**LOC100780020 Importin subunit alpha in Glycine max**

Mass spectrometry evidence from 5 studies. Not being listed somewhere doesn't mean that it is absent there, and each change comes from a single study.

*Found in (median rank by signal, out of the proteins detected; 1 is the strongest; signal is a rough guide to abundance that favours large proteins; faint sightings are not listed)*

  leaf; no. 430 of 4500 (2 studies, 370 to 480)
  alternative protein food; no. 670 of 4300 (1 study)
  root; no. 870 of 5500 (1 study)
  miso (microbial community with Glycine max); no. 580 of 1200 (1 study)
  tofu; no. 920 of 1300 (1 study)